ugt-41 – UDP-GlucuronosylTransferase, Caenorhabditis elegans

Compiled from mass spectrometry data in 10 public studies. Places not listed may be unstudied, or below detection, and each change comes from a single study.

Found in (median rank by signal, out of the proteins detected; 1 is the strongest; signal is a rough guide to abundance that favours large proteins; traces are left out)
  whole body | #2400 of 5100 (4 studies, 2000 to 3200)
  dauer larva | #2100 of 3100 (1 study)
  whole organism | #2500 of 4400 (2 studies, 1800 to 3300)
  young adult | #3200 of 4900 (1 study)

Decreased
  whole daf-2(e1370) mutant Caenorhabditis elegans larvae | L3 larvae (exiting dauer) vs dauer larvae | quantified only in dauer (n=3)
  soluble fraction of lysate from non-synchronized hsp-17 deletion Caenorhabditis elegans heated at 37 °C | added Sip1 vs no added chaperone | 1.6× (n=4)
  whole adult C. elegans worms | day 15 vs day 1 of adulthood, wild type | quantified only in WT day 1 (n=4)
  1-day-old adult Caenorhabditis elegans sek-1 mutant worms | cisplatin (300 ug/ml, 6 h) vs untreated, in sek-1 mutants | 1.5× (n=4)